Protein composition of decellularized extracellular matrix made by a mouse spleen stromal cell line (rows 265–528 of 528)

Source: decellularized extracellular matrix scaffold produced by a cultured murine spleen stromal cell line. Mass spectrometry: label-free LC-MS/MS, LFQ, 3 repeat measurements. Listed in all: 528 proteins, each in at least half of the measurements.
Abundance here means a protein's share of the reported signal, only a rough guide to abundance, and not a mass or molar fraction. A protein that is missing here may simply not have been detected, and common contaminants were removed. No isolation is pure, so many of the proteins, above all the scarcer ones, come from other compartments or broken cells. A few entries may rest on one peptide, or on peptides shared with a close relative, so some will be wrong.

rank	symbol	protein	share (ppm)	seen in	usual location
265	Capza1	F-actin-capping protein subunit alpha-1	130	3/3	cytoplasm and cytoskeleton
266	Col4a1	Collagen alpha-1(IV) chain	130	3/3	secreted and extracellular space
267	Myl1/Myl3	Myosin light chain 1/3, skeletal muscle isoform	130	3/3	
268	Flnb	Filamin-B	130	3/3	cytoplasm and cell cortex
269	Snx3	Sorting nexin-3	130	3/3	early endosome and cytoplasmic vesicle
270	Thrap3	Thyroid hormone receptor-associated protein 3	130	3/3	nucleus and nucleoplasm
271	Gstp1/Gstp2	Glutathione S-transferase P 1	120	3/3	cytoplasm and mitochondrion
272	Cct4	T-complex protein 1 subunit delta	120	3/3	cytoplasm and melanosome
273	Cav2	Caveolin-2	120	3/3	nucleus and cytoplasm
274	P4ha1	Prolyl 4-hydroxylase subunit alpha-1	120	3/3	endoplasmic reticulum
275	Bcap31	B-cell receptor-associated protein 31	120	2/3	endoplasmic reticulum
276	Rcn3	Reticulocalbin-3	120	3/3	endoplasmic reticulum
277	Echs1	Enoyl-CoA hydratase, mitochondrial	120	3/3	mitochondrion
278	Smc1a	Structural maintenance of chromosomes protein 1A	120	3/3	nucleus and chromosome
279	Pcbp2	Poly(rC)-binding protein 2	120	3/3	nucleus and cytoplasm
280	Rhoa/Rhoc	Transforming protein RhoA	120	3/3	cell membrane and cytoplasm
281	Acadm	Medium-chain specific acyl-CoA dehydrogenase, mitochondrial	120	3/3	mitochondrion
282	Acot13	Acyl-coenzyme A thioesterase 13	120	3/3	cytoplasm and cytosol
283	Cox5b	Cytochrome c oxidase subunit 5B, mitochondrial	120	3/3	mitochondrion
284	Eef1g	Elongation factor 1-gamma	120	3/3	
285	Erlin2	Erlin-2	110	3/3	endoplasmic reticulum
286	Myef2	Myelin expression factor 2	110	3/3	nucleus
287	Angptl4	Angiopoietin-related protein 4	110	3/3	secreted and extracellular space
288	Rps23	Small ribosomal subunit protein uS12	110	3/3	cytoplasm and cytosol
289	Khdrbs1	KH domain-containing, RNA-binding, signal transduction-associated protein 1	110	2/3	nucleus and cytoplasm
290	Nop56	Nucleolar protein 56	110	3/3	nucleus and nucleolus
291	Mtx2	Metaxin-2	110	3/3	mitochondrion
292	Cavin2	Caveolae-associated protein 2	110	3/3	cytoplasm and cytosol
293	Cavin3	Caveolae-associated protein 3	110	3/3	cytoplasm and cytosol
294	Snrpa1	U2 small nuclear ribonucleoprotein A'	110	3/3	nucleus
295	Rab1b	Ras-related protein Rab-1B	110	3/3	cytoplasm and membrane
296	Suclg2	Succinate--CoA ligase [GDP-forming] subunit beta, mitochondrial	110	3/3	mitochondrion
297	Psmc5	26S proteasome regulatory subunit 8	110	3/3	cytoplasm and nucleus
298	S100a6	Protein S100-A6	110	2/3	nucleus and cytoplasm
299	Ldha	L-lactate dehydrogenase A chain	100	3/3	cytoplasm
300	Ak1	Adenylate kinase isoenzyme 1	100	3/3	cytoplasm
301	Rps9	Small ribosomal subunit protein uS4	100	3/3	cytoplasm and nucleus
302	Hadhb	Trifunctional enzyme subunit beta, mitochondrial	100	3/3	mitochondrion and endoplasmic reticulum
303	Pnn	Pinin	100	3/3	nucleus and cell junction
304	Cox7a2	Cytochrome c oxidase subunit 7A2, mitochondrial	100	3/3	mitochondrion
305	Lima1	LIM domain and actin-binding protein 1	100	3/3	cytoplasm and cell junction
306	Cdc42	Cell division control protein 42 homolog	100	3/3	cell membrane and midbody
307	Arf4	ADP-ribosylation factor 4	99	3/3	Golgi and membrane
308	Rpl28	Large ribosomal subunit protein eL28	99	3/3	cytoplasm
309	Igf2bp2	Insulin-like growth factor 2 mRNA-binding protein 2	99	3/3	nucleus and cytoplasm
310	Angptl2	Angiopoietin-related protein 2	99	3/3	secreted
311	Myh11	Myosin-11	99	3/3	melanosome and cytoplasm
312	Prdx5	Peroxiredoxin-5, mitochondrial	99	3/3	mitochondrion and cytoplasm
313	Rps11	Small ribosomal subunit protein uS17	98	3/3	cytoplasm and nucleus
314	Rpl4	Large ribosomal subunit protein uL4	98	3/3	cytoplasm
315	Atp5me	ATP synthase F(0) complex subunit e, mitochondrial	97	3/3	mitochondrion
316	Rpl37a	Large ribosomal subunit protein eL43	96	2/3	cytoplasm
317	Rpl35a	Large ribosomal subunit protein eL33	95	3/3	cytoplasm
318	Elob	Elongin-B	95	3/3	nucleus
319	Snrpg	Small nuclear ribonucleoprotein G	94	2/3	cytoplasm and cytosol
320	Ddx39b/Ddx39a	Spliceosome RNA helicase Ddx39b	94	3/3	nucleus and cytoplasm
321	Clic1	Chloride intracellular channel protein 1	94	3/3	nucleus and cytoplasm
322	Cct8	T-complex protein 1 subunit theta	94	3/3	cytoplasm and cytoskeleton
323	Lgals9	Galectin-9	93	3/3	cytoplasm and nucleus
324	Cct3	T-complex protein 1 subunit gamma	93	3/3	cytoplasm
325	U2af1	Splicing factor U2AF 35 kDa subunit	93	3/3	nucleus
326	Col14a1	Collagen alpha-1(XIV) chain	92	3/3	secreted and extracellular space
327	Grn	Progranulin	92	3/3	secreted and lysosome
328	Rrbp1	Ribosome-binding protein 1	92	3/3	endoplasmic reticulum
329	Cbr2	Carbonyl reductase [NADPH] 2	91	2/3	mitochondrion
330	Cox4i1	Cytochrome c oxidase subunit 4 isoform 1, mitochondrial	89	3/3	mitochondrion
331	Rbbp4/Rbbp7	Histone-binding protein RBBP4	89	3/3	nucleus and chromosome
332	Sptbn1	Spectrin beta chain, non-erythrocytic 1	88	3/3	cytoplasm and cytoskeleton
333	Ikbip	Inhibitor of nuclear factor kappa-B kinase-interacting protein	88	3/3	endoplasmic reticulum
334	Rpl14	Large ribosomal subunit protein eL14	87	3/3	cytoplasm
335	Emd	Emerin	85	3/3	nucleus
336	Cbx3	Chromobox protein homolog 3	85	3/3	nucleus
337	Cyb5r3	NADH-cytochrome b5 reductase 3	84	3/3	endoplasmic reticulum and mitochondrion
338	Rps17	Small ribosomal subunit protein eS17	84	3/3	cytoplasm and nucleus
339	Son	Protein SON	84	3/3	nucleus
340	Dlat	Dihydrolipoyllysine-residue acetyltransferase component of pyruvate dehydrogenase complex, mitochondrial	83	3/3	mitochondrion
341	C1qbp	Complement component 1 Q subcomponent-binding protein, mitochondrial	83	3/3	mitochondrion and nucleus
342	Rap1a	Ras-related protein Rap-1A	82	3/3	cell membrane and cell junction
343	Acaa2	3-ketoacyl-CoA thiolase, mitochondrial	81	3/3	mitochondrion
344	Ddost	Dolichyl-diphosphooligosaccharide--protein glycosyltransferase 48 kDa subunit	79	3/3	endoplasmic reticulum
345	Cs	Citrate synthase, mitochondrial	78	3/3	mitochondrion
346	Plxnb2	Plexin-B2	78	3/3	cell membrane
347	Ywhag	14-3-3 protein gamma	78	3/3	cytoplasm and cytosol
348	Aifm1	Apoptosis-inducing factor 1, mitochondrial	78	3/3	mitochondrion and cytoplasm
349	Nup93	Nuclear pore complex protein Nup93	77	2/3	nucleus and nuclear pore complex
350	Hnrnpul2	Heterogeneous nuclear ribonucleoprotein U-like protein 2	76	3/3	nucleus
351	Slc25a5	ADP/ATP translocase 2	75	3/3	mitochondrion and membrane
352	Nop10	H/ACA ribonucleoprotein complex subunit 3	75	3/3	nucleus and nucleolus
353	Efemp2	EGF-containing fibulin-like extracellular matrix protein 2	74	3/3	secreted and extracellular space
354	Atp5pd	ATP synthase peripheral stalk subunit d, mitochondrial	74	3/3	mitochondrion
355	Rcn2	Reticulocalbin-2	74	3/3	endoplasmic reticulum
356	Rab2a/Rab2b	Ras-related protein Rab-2A	74	3/3	endoplasmic reticulum and melanosome
357	Aldh2	Aldehyde dehydrogenase, mitochondrial	74	3/3	mitochondrion
358	Ddx21	Nucleolar RNA helicase 2	73	3/3	nucleus and nucleolus
359	Col4a6	Collagen, type IV, alpha 6	73	3/3	
360	Nup35	Nucleoporin NUP35	72	3/3	nucleus and nuclear pore complex
361	Kank2	KN motif and ankyrin repeat domain-containing protein 2	71	3/3	cytoplasm and mitochondrion
362	Idh3a	Isocitrate dehydrogenase [NAD] subunit alpha, mitochondrial	71	3/3	mitochondrion
363	Srsf10	Serine/arginine-rich splicing factor 10	70	3/3	nucleus
364	Prss23	Serine protease 23	70	2/3	secreted
365	Aldoa	Fructose-bisphosphate aldolase A	69	3/3	cytoplasm and myofibril
366	Gnb1	Guanine nucleotide-binding protein G(I)/G(S)/G(T) subunit beta-1	69	3/3	
367	Ehd1	EH domain-containing protein 1	69	3/3	recycling endosome membrane and early endosome membrane
368	Bgn	Biglycan	69	3/3	secreted and extracellular space
369	Rps29	Small ribosomal subunit protein uS14	69	3/3	cytoplasm and cytosol
370	Rab7a	Ras-related protein Rab-7a	68	3/3	cytoplasmic vesicle and phagosome membrane
371	Ngf	Beta-nerve growth factor	68	3/3	secreted and endosome lumen
372	Rps25	Small ribosomal subunit protein eS25	68	3/3	cytoplasm
373	Hnrnph2	Heterogeneous nuclear ribonucleoprotein H2	67	3/3	nucleus and nucleoplasm
374	Rab18	Ras-related protein Rab-18	66	3/3	endoplasmic reticulum and Golgi
375	Pcolce	Procollagen C-endopeptidase enhancer 1	66	3/3	secreted
376	Mdh2	Malate dehydrogenase, mitochondrial	66	3/3	mitochondrion
377	Bub3	Mitotic checkpoint protein BUB3	65	3/3	nucleus and chromosome
378	Rbm25	RNA-binding protein 25	65	3/3	nucleus and cytoplasm
379	C4b	Complement C4-B	65	3/3	secreted and cell surface
380	Rps13	Small ribosomal subunit protein uS15	64	3/3	cytoplasm and nucleus
381	Dbn1	Drebrin	63	3/3	cytoplasm and cell projection
382	Asph	Aspartyl/asparaginyl beta-hydroxylase	63	3/3	endoplasmic reticulum and sarcoplasmic reticulum membrane
383	Eif5a	Eukaryotic translation initiation factor 5A-1	63	3/3	cytoplasm and nucleus
384	Fus	RNA-binding protein FUS	61	3/3	nucleus
385	Ndufa10	NADH dehydrogenase [ubiquinone] 1 alpha subcomplex subunit 10, mitochondrial	61	3/3	mitochondrion
386	Eef1b	Elongation factor 1-beta	61	2/3	
387	Arpc2	Actin-related protein 2/3 complex subunit 2	60	3/3	cytoplasm and cytoskeleton
388	Ndufs1	NADH-ubiquinone oxidoreductase 75 kDa subunit, mitochondrial	59	3/3	mitochondrion
389	Cnn3	Calponin-3	59	2/3	
390	Rpl27a	Large ribosomal subunit protein uL15	59	2/3	cytoplasm
391	Dpysl2	Dihydropyrimidinase-related protein 2	59	3/3	cytoplasm and cytosol
392	Uqcrc1	Cytochrome b-c1 complex subunit 1, mitochondrial	59	3/3	mitochondrion
393	Col18a1	Collagen alpha-1(XVIII) chain	57	3/3	secreted and extracellular space
394	Erh	Enhancer of rudimentary homolog	57	3/3	nucleus
395	Kirrel1	Kin of IRRE-like protein 1	57	3/3	cell membrane
396	Ctsl	Procathepsin L	57	3/3	lysosome and apical cell membrane
397	Blvrb	Flavin reductase (NADPH)	55	3/3	cytoplasm
398	Snrnp70	U1 small nuclear ribonucleoprotein 70 kDa	55	3/3	nucleus and nucleoplasm
399	Rpl17	Large ribosomal subunit protein uL22	55	2/3	cytoplasm
400	Lgals3bp	Galectin-3-binding protein	55	3/3	secreted and extracellular space
401	Ndufa5	NADH dehydrogenase [ubiquinone] 1 alpha subcomplex subunit 5	54	3/3	mitochondrion
402	Anxa1	Annexin A1	54	3/3	nucleus and cytoplasm
403	Vcp	Transitional endoplasmic reticulum ATPase	54	3/3	cytoplasm and cytosol
404	Dnajb11	DnaJ homolog subfamily B member 11	54	2/3	endoplasmic reticulum
405	Myo1c	Unconventional myosin-Ic	53	3/3	cytoplasm and nucleus
406	Cox6b1	Cytochrome c oxidase subunit 6B1	53	3/3	mitochondrion
407	Dhx9	ATP-dependent RNA helicase A	53	3/3	nucleus and nucleoplasm
408	Prrx1/Prrx2	Paired mesoderm homeobox protein 1	53	3/3	nucleus
409	Oxct1	Succinyl-CoA:3-ketoacid coenzyme A transferase 1, mitochondrial	52	2/3	mitochondrion
410	Calm3/Calm2/Calm1/…	Calmodulin-3	51	3/3	cytoplasm and cytoskeleton
411	Sf3a2	Splicing factor 3A subunit 2	50	2/3	nucleus
412	H2-L	H-2 class I histocompatibility antigen, L-D alpha chain	50	3/3	membrane
413	H1-0	Histone H1.0	49	3/3	nucleus and chromosome
414	Parp3	Protein mono-ADP-ribosyltransferase PARP3	48	2/3	nucleus and chromosome
415	Myadm	Myeloid-associated differentiation marker	48	2/3	membrane
416	Sfxn3	Sideroflexin-3	47	3/3	mitochondrion
417	Rbm10	RNA-binding protein 10	47	3/3	nucleus
418	Rpl26	Large ribosomal subunit protein uL24	47	3/3	cytoplasm
419	Ndufb4	NADH dehydrogenase [ubiquinone] 1 beta subcomplex subunit 4	47	3/3	mitochondrion
420	Fbn1	Fibrillin-1	47	3/3	secreted and extracellular space
421	Pdlim2	PDZ and LIM domain protein 2	46	3/3	cytoplasm and cytoskeleton
422	Hnrnph3	Heterogeneous nuclear ribonucleoprotein H3	46	2/3	
423	Msn/Rdx/Ezr	Moesin	45	2/3	cell membrane and cytoplasm
424	Yy1	Transcriptional repressor protein YY1	45	3/3	nucleus and cytoplasm
425	Nipsnap2	Protein NipSnap homolog 2	45	3/3	mitochondrion and cytoplasm
426	Ywhae	14-3-3 protein epsilon	45	2/3	nucleus and cytoplasm
427	P4ha2	Prolyl 4-hydroxylase subunit alpha-2	44	3/3	endoplasmic reticulum
428	Arpc4	Actin-related protein 2/3 complex subunit 4	43	3/3	cytoplasm and cytoskeleton
429	Nes	Nestin	43	3/3	
430	Fh	Fumarate hydratase, mitochondrial	43	3/3	mitochondrion and cytoplasm
431	Dcn	Decorin	42	3/3	secreted and extracellular space
432	Vat1	Synaptic vesicle membrane protein VAT-1 homolog	42	3/3	cytoplasm and mitochondrion
433	Mrps26	Small ribosomal subunit protein mS26	40	3/3	mitochondrion
434	Rpl18a	Large ribosomal subunit protein eL20	40	3/3	cytoplasm
435	Numa1	Nuclear mitotic apparatus protein 1	39	3/3	nucleus and nucleoplasm
436	Safb	Scaffold attachment factor B1	39	3/3	nucleus
437	Pabpc1	Polyadenylate-binding protein 1	39	3/3	cytoplasm and stress granule
438	Snrpb/Snrpn	Small nuclear ribonucleoprotein-associated protein B	39	3/3	cytoplasm and cytosol
439	Polr2j	DNA-directed RNA polymerase II subunit RPB11	39	2/3	nucleus
440	Ranbp1	Ran-specific GTPase-activating protein	39	3/3	
441	Hcfc1	Host cell factor 1	38	3/3	nucleus and cytoplasm
442	Snd1	Staphylococcal nuclease domain-containing protein 1	38	3/3	cytoplasm and nucleus
443	Acin1	Apoptotic chromatin condensation inducer in the nucleus	37	2/3	nucleus and nucleoplasm
444	Cbx5	Chromobox protein homolog 5	37	2/3	nucleus and chromosome
445	Myl9	Myosin regulatory light polypeptide 9	36	3/3	cytoplasm and cytoskeleton
446	Ctnnd1	Catenin delta-1	36	3/3	cell junction and adherens junction
447	Tubb2a/Tubb2b	Tubulin beta-2A chain	36	2/3	cytoplasm and cytoskeleton
448	Rps28	Small ribosomal subunit protein eS28	36	3/3	cytoplasm and cytosol
449	Dnajb6	DnaJ homolog subfamily B member 6	36	2/3	cytoplasm and perinuclear region
450	Pdhb	Pyruvate dehydrogenase E1 component subunit beta, mitochondrial	35	3/3	mitochondrion
451	Pa2g4	Proliferation-associated protein 2G4	35	3/3	cytoplasm and nucleus
452	Aco2	Aconitate hydratase, mitochondrial	35	2/3	mitochondrion
453	Macroh2a1	Core histone macro-H2A.1	35	3/3	nucleus and chromosome
454	Dstn	Destrin	35	2/3	
455	Sf3b2	Splicing factor 3B subunit 2	34	3/3	nucleus
456	Eif6	Eukaryotic translation initiation factor 6	34	3/3	cytoplasm and nucleus
457	Rpl10a	Large ribosomal subunit protein uL1	34	2/3	cytoplasm
458	Chmp3	Charged multivesicular body protein 3	34	3/3	cytoplasm and cytosol
459	Emc8	ER membrane protein complex subunit 8	34	2/3	endoplasmic reticulum
460	Ddx17	Probable ATP-dependent RNA helicase DDX17	34	3/3	nucleus and nucleolus
461	Brk1	Protein BRICK1	34	3/3	cytoplasm and cytoskeleton
462	Pdlim7	PDZ and LIM domain protein 7	34	2/3	cytoplasm and cytoskeleton
463	Gnb2	Guanine nucleotide-binding protein G(I)/G(S)/G(T) subunit beta-2	34	2/3	cytoplasm and perinuclear region
464	Smarce1	SWI/SNF-related matrix-associated actin-dependent regulator of chromatin subfamily E member 1	33	3/3	nucleus
465	Lamc1	Laminin subunit gamma-1	32	3/3	secreted and extracellular space
466	Ndufb1	NADH dehydrogenase [ubiquinone] 1 beta subcomplex subunit 1	32	2/3	mitochondrion
467	Arpc5	Actin-related protein 2/3 complex subunit 5	32	2/3	cytoplasm and cytoskeleton
468	Lamb2	Laminin subunit beta-2	32	2/3	secreted and extracellular space
469	Srsf6	Serine/arginine-rich splicing factor 6	32	2/3	nucleus
470	Ctsb	Cathepsin B	32	3/3	lysosome and melanosome
471	Ndufa6	NADH dehydrogenase [ubiquinone] 1 alpha subcomplex subunit 6	32	2/3	mitochondrion
472	Pebp1	Phosphatidylethanolamine-binding protein 1	30	2/3	cytoplasm
473	Macroh2a2	Core histone macro-H2A.2	30	3/3	nucleus and chromosome
474	Vapb	Vesicle-associated membrane protein-associated protein B	30	3/3	endoplasmic reticulum
475	Chmp2a	Charged multivesicular body protein 2a	30	3/3	late endosome membrane and cytoplasm
476	Arpc1b	Actin-related protein 2/3 complex subunit 1B	29	3/3	cytoplasm and cytoskeleton
477	Cox6c	Cytochrome c oxidase subunit 6C	29	2/3	mitochondrion
478	Tsku	Tsukushi	29	2/3	secreted
479	Bag2	BAG family molecular chaperone regulator 2	29	2/3	
480	Gnai2	Guanine nucleotide-binding protein G(i) subunit alpha-2	28	3/3	cytoplasm and cytoskeleton
481	Dars1	Aspartate--tRNA ligase, cytoplasmic	27	3/3	cytoplasm
482	Mrps23	Small ribosomal subunit protein mS23	27	3/3	mitochondrion
483	Emc2	ER membrane protein complex subunit 2	26	2/3	endoplasmic reticulum
484	Ruvbl2	RuvB-like 2	26	2/3	nucleus and nucleoplasm
485	Anxa5	Annexin A5	26	2/3	
486	Impdh2	Inosine-5'-monophosphate dehydrogenase 2	25	2/3	cytoplasm and nucleus
487	Tax1bp3	Tax1-binding protein 3	25	2/3	cytoplasm and nucleus
488	Prph	Peripherin	25	3/3	cytoplasm and cytoskeleton
489	Vapa	Vesicle-associated membrane protein-associated protein A	24	3/3	endoplasmic reticulum and cell membrane
490	Pura	Transcriptional activator protein Pur-alpha	24	3/3	nucleus
491	Parp1	Poly [ADP-ribose] polymerase 1	24	2/3	chromosome and nucleus
492	Rras	Ras-related protein R-Ras	24	2/3	cell membrane
493	Prkar2b/Prkar2a	cAMP-dependent protein kinase type II-beta regulatory subunit	24	2/3	cytoplasm and cell membrane
494	Cap1	Adenylyl cyclase-associated protein 1	24	3/3	cell membrane
495	Chd4/Chd5	Chromodomain-helicase-DNA-binding protein 4	23	2/3	nucleus and cytoplasm
496	Atad3a	ATPase family AAA domain-containing protein 3A	22	2/3	mitochondrion
497	Ldhb	L-lactate dehydrogenase B chain	22	2/3	cytoplasm and mitochondrion
498	Smarcc2/Smarcc1	SWI/SNF complex subunit SMARCC2	22	2/3	nucleus
499	Pspc1	Paraspeckle component 1	22	2/3	nucleus and nucleolus
500	G3bp1	Ras GTPase-activating protein-binding protein 1	21	2/3	cytoplasm and cytosol
501	Actr3	Actin-related protein 3	21	3/3	cytoplasm and cytoskeleton
502	Fbln5	Fibulin-5	21	2/3	secreted and extracellular space
503	Iqgap1	Ras GTPase-activating-like protein IQGAP1	21	3/3	cell membrane and nucleus
504	Htra2	Serine protease HTRA2, mitochondrial	21	2/3	mitochondrion
505	Acot9/Acot10	Acyl-coenzyme A thioesterase 9, mitochondrial	20	2/3	mitochondrion
506	H1-4	Histone H1.4	20	2/3	nucleus and chromosome
507	Smarca5	SWI/SNF-related matrix-associated actin-dependent regulator of chromatin subfamily A member 5	20	2/3	nucleus and chromosome
508	Cdc5l	Cell division cycle 5-like protein	20	2/3	nucleus and cytoplasm
509	Ehd4	EH domain-containing protein 4	19	2/3	early endosome membrane and recycling endosome membrane
510	Psmc1	26S proteasome regulatory subunit 4	19	2/3	cytoplasm and nucleus
511	Nup43	Nucleoporin Nup43	19	3/3	chromosome and centromere
512	Arpc5l	Actin-related protein 2/3 complex subunit 5-like protein	18	2/3	cytoplasm and cytoskeleton
513	Acads	Short-chain specific acyl-CoA dehydrogenase, mitochondrial	18	2/3	mitochondrion
514	Shmt2	Serine hydroxymethyltransferase, mitochondrial	17	2/3	mitochondrion and cytoplasm
515	Csrp2	Cysteine and glycine-rich protein 2	17	2/3	nucleus
516	Hdlbp	Vigilin	17	2/3	cytoplasm and nucleus
517	H1-5	Histone H1.5	16	2/3	nucleus and chromosome
518	Serbp1	SERPINE1 mRNA-binding protein 1	16	2/3	cytoplasm and nucleus
519	Srsf7	Serine/arginine-rich splicing factor 7	15	2/3	nucleus and cytoplasm
520	Sec11a	Signal peptidase complex catalytic subunit SEC11A	14	2/3	endoplasmic reticulum
521	Nsf	Vesicle-fusing ATPase	14	2/3	cytoplasm
522	Cyc1	Cytochrome c1, heme protein, mitochondrial	12	2/3	mitochondrion
523	Acadl	Long-chain specific acyl-CoA dehydrogenase, mitochondrial	12	2/3	mitochondrion
524	Rai14	Ankycorbin	12	3/3	cytoplasm and cytoskeleton
525	Dnaja1	DnaJ homolog subfamily A member 1	11	2/3	membrane and cytoplasm
526	Top2a	DNA topoisomerase 2-alpha	11	2/3	cytoplasm and nucleus
527	Ndufb9	NADH dehydrogenase [ubiquinone] 1 beta subcomplex subunit 9	10	2/3	mitochondrion
528	Pakap	PALM2-AKAP2 fusion protein	8.9	2/3	apical cell membrane